# wbpE UDP-2-acetamido-2-deoxy-3-oxo-D-glucuronate aminotransferase, Pseudomonas aeruginosa

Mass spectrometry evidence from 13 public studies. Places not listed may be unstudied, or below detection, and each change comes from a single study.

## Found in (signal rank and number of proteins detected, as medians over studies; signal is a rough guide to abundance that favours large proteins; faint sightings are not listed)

- cultured cells (Pseudomonas aeruginosa with Pseudomonas phage phiKZ)	rank 300 of 3000 (2 studies, 220 to 380)
- cultured cells	rank 310 of 2400 (8 studies, middle half 230 to 400)
- intracellular in epithelial cells (Pseudomonas aeruginosa with Homo sapiens)	rank 760 of 4200 (1 study)

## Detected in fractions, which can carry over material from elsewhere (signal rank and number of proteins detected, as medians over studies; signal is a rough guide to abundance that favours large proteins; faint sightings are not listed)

- cultured cells, soluble fraction	rank 300 of 2200 (1 study)
- cultured cells, extracellular vesicles	rank 250 of 1500 (2 studies, 220 to 270)
- cultured cells, membranes	rank 460 of 3600 (1 study)

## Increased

- Pseudomonas aeruginosa clinical isolate LESB58 grown in cation-adjusted Mueller-Hinton broth; carbenicillin (4 h) vs untreated 4 h control: 4.5× (n=4)